GSTZ3 glutathione transferase, Glycine max

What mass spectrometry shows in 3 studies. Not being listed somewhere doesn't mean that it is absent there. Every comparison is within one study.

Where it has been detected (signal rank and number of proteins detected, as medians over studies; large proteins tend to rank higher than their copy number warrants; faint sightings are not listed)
  alternative protein food — no. 1300 of 4300 (1 study)
  tofu — no. 750 of 1300 (1 study)
  leaf — no. 2200 of 7200 (1 study)